Title: Proteome of Arabidopsis thaliana clpc1 mutant seedlings compared with wild type [1-146 of 293]

Whole 11-day-old seedlings of an Arabidopsis thaliana Col-0 clpc1 mutant were compared with wild type grown alongside them. ClpC1 is a stromal Hsp100 chaperone that unfolds proteins and delivers them to the chloroplast Clp protease, and it also helps pull proteins into chloroplasts during import. Its loss leaves seedlings pale and slow-growing.

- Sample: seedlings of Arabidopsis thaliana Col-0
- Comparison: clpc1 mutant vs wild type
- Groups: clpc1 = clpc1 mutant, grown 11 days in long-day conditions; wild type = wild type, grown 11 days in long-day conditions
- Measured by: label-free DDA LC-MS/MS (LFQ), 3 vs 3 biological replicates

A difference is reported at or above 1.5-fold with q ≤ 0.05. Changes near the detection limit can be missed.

Of 3020 proteins tested, 256 were higher and 37 lower in “clpc1” than in “wild type”.

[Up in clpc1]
DEAD-box ATP-dependent RNA helicase 39 (RH39) [Q56X76]: 25×, 3/3 agree; CRS1 / YhbY (CRM) domain-containing protein (At3g18390) [AT3G18390]: 18×, 3/3 agree; DEAD-box ATP-dependent RNA helicase 50 (RH50) [Q8GUG7]: 17×, 3/3 agree; Putative ribosomal large subunit pseudouridine synthase SVR1, chloroplastic (SVR1) [Q8L960]: 16×, 3/3 agree; DEAD-box ATP-dependent RNA helicase 47, mitochondrial (RH47) [Q8W4E1]: 15×, 3/3 agree; Radical SAM superfamily protein (AT2G39670): 12×, 3/3 agree; Pentatricopeptide repeat-containing protein At3g59040 (At3g59040) [Q9LYT2]: 10×, 3/3 agree; Ribonuclease III domain-containing protein RNC1, chloroplastic (RNC1) [Q9SZV0]: 9.6×, 3/3 agree; Threonine dehydratase biosynthetic, chloroplastic (OMR1) [Q9ZSS6]: 9.4×, 3/3 agree.
GTP-binding protein OBGC, chloroplastic (OBGL) [Q8L7L0]: 8×, 3/3 agree; CRS2-associated factor 1, chloroplastic (At2g20020) [Q9SL79]: 7.6×, 3/3 agree; 1-deoxy-D-xylulose-5-phosphate synthase, chloroplastic (DXS) [Q38854]: 6.6×, 3/3 agree; DEAD-box ATP-dependent RNA helicase 26 (RH26) [Q9FNM7]: 5.2×, 3/3 agree; RNA-binding CRS1 / YhbY (CRM) domain protein (AT4G39040.1): 5.1×, 3/3 agree; NO-associated protein 1, chloroplastic/mitochondrial (NOA1) [Q66GP9]: 5×, 3/3 agree; Maturase K (matK) [P56784]: 4.9×, 3/3 agree; Protein ACCUMULATION AND REPLICATION OF CHLOROPLASTS 6, chloroplastic (ARC6) [Q9FIG9]: 4.8×, 3/3 agree; GTP-binding family protein (AT3G12080): 4.7×, 3/3 agree.
DEAD-box ATP-dependent RNA helicase 22 (RH22) [Q944S1]: 4.6×, 3/3 agree; Small ribosomal subunit biogenesis GTPase RsgA 1, mitochondrial (rsgA) [Q4V399]: 4.6×, 2/2 agree; ADP,ATP carrier protein 2, chloroplastic (AATP2) [P92935]: 4.4×, 3/3 agree; Ribose-phosphate pyrophosphokinase 1, chloroplastic (PRS1) [Q42581]: 4.4×, 3/3 agree; Protein OSB2, chloroplastic (OSB2) [Q8GXH3]: 3.9×, 2/2 agree; Acetolactate synthase, chloroplastic (ALS) [P17597]: 3.6×, 3/3 agree; Uridylate kinase PUMPKIN, chloroplastic (PUMPKIN) [Q9LSA9]: 3.6×, 3/3 agree; Probable galactinol--sucrose galactosyltransferase 6 (RFS6) [Q8RX87]: 3.6×, 3/3 agree; Heat shock protein 90-1 (HSP90-1) [P27323]: 3.6×, 3/3 agree.
Rhodanese-like domain-containing protein 15, chloroplastic (STR15) [Q38853]: 3.6×, 3/3 agree; Chaperone protein ClpC2, chloroplastic (CLPC2) [Q9SXJ7]: 3.5×, 3/3 agree; Protein REGULATOR OF FATTY ACID COMPOSITION 3, chloroplastic (RFC3) [Q948R9]: 3.4×, 3/3 agree; plastid transcriptionally active 13 (At3g09210) [AT3G09210]: 3.3×, 3/3 agree; Thioredoxin-like fold domain-containing protein MRL7L, chloroplastic (MRL7L) [Q9SKB6]: 3.3×, 3/3 agree; DExH-box ATP-dependent RNA helicase DExH15 chloroplastic (ISE2) [B9DFG3]: 3.3×, 3/3 agree; Putative elongation factor TypA-like SVR3, chloroplastic (SVR3) [F4K410]: 3.2×, 3/3 agree; Class-II DAHP synthetase family protein (At1g22410) [AT1G22410]: 3.2×, 3/3 agree; RAP domain-containing protein, chloroplastic (RAP) [Q8VZE7]: 3.2×, 3/3 agree.
29 kDa ribonucleoprotein, chloroplastic (CP29A) [Q43349]: 3.1×, 3/3 agree; Aspartokinase 2, chloroplastic (AK2) [O23653]: 3.1×, 3/3 agree; DEAD-box ATP-dependent RNA helicase 3, chloroplastic (RH3) [Q8L7S8]: 3.1×, 3/3 agree; Transcription termination factor MTERF4, chloroplastic (MTERF4) [Q9ZT96]: 3×, 3/3 agree; Xyloglucan endotransglucosylase/hydrolase protein 24 (XTH24) [P24806]: 3×, 3/3 agree; Phospho-2-dehydro-3-deoxyheptonate aldolase 1, chloroplastic (DHS1) [P29976]: 3×, 3/3 agree; Glutamate synthase 1 [NADH], chloroplastic (GLT1) [Q9LV03]: 3×, 3/3 agree; 4-hydroxy-3-methylbut-2-en-1-yl diphosphate synthase (ferredoxin), chloroplastic (ISPG) [F4K0E8]: 3×, 3/3 agree; S-sulfo-L-cysteine synthase (O-acetyl-L-serine-dependent), chloroplastic (CS26) [O22682]: 2.9×, 3/3 agree.
Glucose-6-phosphate 1-dehydrogenase 2, chloroplastic (G6PD2) [Q9FY99]: 2.9×, 2/2 agree; Pentatricopeptide repeat-containing protein At5g46580, chloroplastic (At5g46580) [Q9LS25]: 2.9×, 3/3 agree; Heat shock 70 kDa protein 4 (HSP70-4) [Q9LHA8]: 2.9×, 3/3 agree; Phospho-2-dehydro-3-deoxyheptonate aldolase 2, chloroplastic (DHS2) [Q00218]: 2.9×, 3/3 agree; Nucleic acid-binding, OB-fold-like protein (At1g12800) [AT1G12800]: 2.8×, 3/3 agree; 2-isopropylmalate synthase 1, chloroplastic (IPMS1) [Q9LPR4]: 2.8×, 3/3 agree; Phosphomethylpyrimidine synthase, chloroplastic (THIC) [O82392]: 2.8×, 3/3 agree; SWIB/MDM2 domain superfamily protein (At4g34290) [AT4G34290]: 2.8×, 3/3 agree; Protein WHAT'S THIS FACTOR 1 homolog, chloroplastic (At4g01037) [A0MFS5]: 2.8×, 3/3 agree.
Probable pterin-4-alpha-carbinolamine dehydratase, chloroplastic (ATP1) [Q9LU63]: 2.6×, 3/3 agree; Isovaleryl-CoA dehydrogenase, mitochondrial (IVD) [Q9SWG0]: 2.6×, 3/3 agree; Protein EXORDIUM-like 1 (EXL1) [Q9C6E4]: 2.6×, 3/3 agree; Acetolactate synthase small subunit 1, chloroplastic (AHASS1) [Q93YZ7]: 2.6×, 3/3 agree; Plastidial pyruvate kinase 2 (PKP2) [Q9FLW9]: 2.5×, 3/3 agree; Glyceraldehyde-3-phosphate dehydrogenase GAPCP1, chloroplastic (GAPCP1/GAPCP2) [Q9SAJ6]: 2.5×, 3/3 agree; 16S rRNA processing protein RimM family (At5g46420) [AT5G46420]: 2.5×, 3/3 agree; antitermination NusB domain-containing protein (At4g26370) [AT4G26370]: 2.5×, 3/3 agree; DNA-directed RNA polymerase subunit beta'' (rpoC2) [P56764]: 2.5×, 3/3 agree.
Heme oxygenase 1, chloroplastic (HO1) [O48782]: 2.5×, 3/3 agree; Rubisco accumulation factor 1.2, chloroplastic (RAF1.2) [Q9SR19]: 2.4×, 3/3 agree; Protein PLASTID TRANSCRIPTIONALLY ACTIVE 14 (PTAC14) [Q84JF5]: 2.4×, 3/3 agree; Lycopene beta cyclase, chloroplastic (LCY1) [Q38933]: 2.4×, 3/3 agree; Uncharacterized protein At4g37920 (At4g37920) [Q84WN0]: 2.4×, 3/3 agree; Non-canonical heme oxygenase HOZ, chloroplastic (HOZ) [Q8LDU1]: 2.3×, 3/3 agree; Pentatricopeptide repeat-containing protein At3g53700, chloroplastic (MEE40) [Q9LFF1]: 2.3×, 3/3 agree; FAD/NAD(P)-binding oxidoreductase family protein (AT4G30720.1): 2.3×, 3/3 agree; Large ribosomal subunit protein uL22c (rpl22) [P56795]: 2.3×, 3/3 agree.
Pentatricopeptide repeat-containing protein At4g16390, chloroplastic (P67) [Q8GWE0]: 2.3×, 3/3 agree; unknown protein (AT3G14900.1): 2.3×, 3/3 agree; Clp protease adapter protein ClpF, chloroplastic (CLPF) [Q67Y99]: 2.3×, 3/3 agree; Ferredoxin-dependent glutamate synthase 2, chloroplastic (GLU2) [Q9T0P4]: 2.3×, 3/3 agree; Shikimate kinase 2, chloroplastic (SK2) [Q8GY88]: 2.3×, 3/3 agree; NifU-like protein 1, chloroplastic (NIFU1) [Q93W77]: 2.3×, 3/3 agree; Large ribosomal subunit protein bL20c (rpl20) [P56794]: 2.2×, 3/3 agree; Cobalamin biosynthesis CobW-like protein (At1g15730) [AT1G15730]: 2.2×, 3/3 agree; Pentatricopeptide repeat-containing protein At1g02150 (At1g02150) [Q8LPS6]: 2.2×, 3/3 agree.
Protein LUTEIN DEFICIENT 5, chloroplastic (CYP97A3) [Q93VK5]: 2.2×, 3/3 agree; GTP-binding protein BRASSINAZOLE INSENSITIVE PALE GREEN 2, chloroplastic (BPG2) [Q8W4I6]: 2.2×, 3/3 agree; Pentatricopeptide repeat-containing protein At1g74850, chloroplastic (PTAC2) [Q9S7Q2]: 2.2×, 3/3 agree; Chaperonin 60 subunit beta 2, chloroplastic (CPN60B2) [Q9LJE4]: 2.2×, 3/3 agree; LETM1-like protein (AT5G06220): 2.2×, 3/3 agree; DNA-directed RNA polymerase subunit beta' (rpoC1) [P56763]: 2.1×, 3/3 agree; Light-regulated protein 1, chloroplastic (LIR1) [Q96500]: 2.1×, 3/3 agree; unknown protein (At4g24090) [AT4G24090]: 2.1×, 3/3 agree; Ribose-phosphate pyrophosphokinase 5, chloroplastic (PRS5) [O64888]: 2.1×, 3/3 agree.
Rubisco accumulation factor 1.1, chloroplastic (RAF1.1) [Q9LKR8]: 2.1×, 3/3 agree; Molecular chaperone Hsp40/DnaJ family protein (AT4G39960.1): 2.1×, 3/3 agree; Methionine aminopeptidase 1B, chloroplastic (MAP1B) [Q9FV52]: 2.1×, 3/3 agree; UDP-N-acetylmuramoyl-L-alanyl-D-glutamate--2,6-diaminopimelate ligase MurE homolog, chloroplastic (MURE) [F4I3P9]: 2.1×, 3/3 agree; Multiple organellar RNA editing factor 2, chloroplastic (MORF2) [O22793]: 2.1×, 3/3 agree; ATP sulfurylase 4, chloroplastic (APS4) [Q9S7D8]: 2.1×, 3/3 agree; LETM1-like protein (AT3G11560): 2.1×, 3/3 agree; Large ribosomal subunit protein bL21c (RPL21) [P51412]: 2.1×, 3/3 agree; Protein ABCI7, chloroplastic (ABCI7) [Q9LQK7]: 2.1×, 3/3 agree.
ATP phosphoribosyltransferase 1, chloroplastic (HISN1A) [Q9S762]: 2.1×, 3/3 agree; Fructokinase-like 2, chloroplastic (FLN2) [F4I0K2]: 2×, 3/3 agree; GTPase ERA-like, chloroplastic (At5g66470) [Q8VZ74]: 2×, 3/3 agree; TRAF-like family protein (AT5G26280): 2×, 3/3 agree; Lycopene epsilon cyclase, chloroplastic (LUT2) [Q38932]: 2×, 3/3 agree; Acetolactate synthase small subunit 2, chloroplastic (AHASS2) [Q9FFF4]: 2×, 3/3 agree; DNA topoisomerase, type IA, core (At4g31210) [AT4G31210]: 2×, 3/3 agree; Protein PLASTID TRANSCRIPTIONALLY ACTIVE 12, chloroplastic (PTAC12) [F4IHY7]: 2×, 3/3 agree; Chaperone protein ClpB3, chloroplastic (CLPB3) [Q9LF37]: 2×, 3/3 agree.
Pyruvate dehydrogenase E1 component subunit alpha-3, chloroplastic (PDH-E1 ALPHA) [O24457]: 2×, 3/3 agree.

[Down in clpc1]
Chaperone protein ClpC1, chloroplastic (CLPC1) [Q9FI56]: 35×, 3/3 agree; Sucrose transport protein SUC2 (SUC2) [Q39231]: 5.2×, 2/2 agree; light-harvesting chlorophyll-protein complex II subunit B1 (AT2G34430.1): 2.8×, 3/3 agree; unknown protein (AT5G37360.1): 2.3×, 3/3 agree; Rhodanese-like domain-containing protein 9, chloroplastic (STR9) [O48529]: 2.2×, 3/3 agree; Cellulose synthase-like protein E1 (CSLE1) [Q8VZK9]: 2.1×, 3/3 agree; Rhodanese-like domain-containing protein 10 (STR10) [Q9SR92]: 2×, 3/3 agree; unknown protein (AT4G21445.1): 2×, 3/3 agree; D-3-phosphoglycerate dehydrogenase 3, chloroplastic (PGDH3) [Q9LT69]: 1.9×, 3/3 agree; Fructose-bisphosphate aldolase 5, cytosolic (FBA5) [O65581]: 1.8×, 3/3 agree; Protein PROTON GRADIENT REGULATION 5, chloroplastic (PGR5) [Q9SL05]: 1.8×, 3/3 agree; unknown protein (At5g66090) [AT5G66090]: 1.8×, 3/3 agree; Peptidyl-prolyl cis-trans isomerase CYP19-2 (CYP19-2) [Q9SKQ0]: 1.8×, 3/3 agree; Myrosinase 2 (TGG2) [Q9C5C2]: 1.8×, 3/3 agree; L-ascorbate peroxidase T, chloroplastic (APXT) [Q42593]: 1.8×, 3/3 agree; Chlorophyll a-b binding protein 3, chloroplastic (LHCB3) [Q9S7M0]: 1.8×, 3/3 agree; Haloacid dehalogenase-like hydrolase domain-containing protein At4g39970 (At4g39970) [Q680K2]: 1.8×, 3/3 agree; Rhodanese-like domain-containing protein 14, chloroplastic (At4g27700) [Q94A65]: 1.7×, 3/3 agree; Chlorophyll a-b binding protein CP29.3, chloroplastic (LHCB4.3) [Q9S7W1]: 1.7×, 3/3 agree; unknown protein (At5g02160) [AT5G02160]: 1.7×, 3/3 agree; NAD(P)-binding Rossmann-fold superfamily protein (AT1G72640): 1.7×, 3/3 agree.
Calcium sensing receptor, chloroplastic (CAS) [Q9FN48]: 1.7×, 3/3 agree; Ribulose bisphosphate carboxylase small subunit 2B, chloroplastic (RBCS-2B/RBCS-3B) [P10797]: 1.7×, 3/3 agree; UPF0548 protein At2g17695 (At2g17695) [Q8GXB1]: 1.7×, 3/3 agree; Protein CURVATURE THYLAKOID 1B, chloroplastic (CURT1B) [Q8LCA1]: 1.7×, 3/3 agree; 12-oxophytodienoate reductase 1 (OPR1) [Q8LAH7]: 1.7×, 3/3 agree; Photosystem II 22 kDa protein, chloroplastic (PSBS) [Q9XF91]: 1.6×, 3/3 agree; Peroxisomal membrane protein 11D (PEX11D) [O80845]: 1.6×, 3/3 agree; Protein of unknown function (DUF1118) (AT5G08050.1): 1.6×, 3/3 agree; Protein IN CHLOROPLAST ATPASE BIOGENESIS, chloroplastic (PAB) [Q94JY0]: 1.6×, 3/3 agree; GDSL esterase/lipase At1g29660 (At1g29660) [Q9C7N5]: 1.6×, 3/3 agree; Peptidyl-prolyl cis-trans isomerase CYP26-2, chloroplastic (CYP26-2) [F4HTT6]: 1.6×, 3/3 agree; UDP-glycosyltransferase 75B1 (UGT75B1) [Q9LR44]: 1.6×, 3/3 agree; Photosystem I iron-sulfur center (psaC) [P62090]: 1.5×, 3/3 agree; Oxygen-evolving enhancer protein 3-1, chloroplastic (PSBQ1) [Q9XFT3]: 1.5×, 3/3 agree; Domain of unknown function (DUF1995) (At5g48790) [AT5G48790]: 1.5×, 3/3 agree; Chlorophyll a-b binding protein CP26, chloroplastic (LHCB5) [Q9XF89]: 1.5×, 3/3 agree.

ClpC1 itself falls most strongly, while its paralogue ClpC2 rises, suggesting partial compensation. The largest increases are in chloroplast RNA metabolism and ribosome assembly factors, including DEAD-box helicases, CRM-domain splicing factors, CAF1, RNC1, SVR1 and OBGC, many of which are thought to be Clp protease substrates. Several photosynthetic antenna and photoprotection proteins, such as LHCB3, LHCB5 and PsbS, decrease modestly.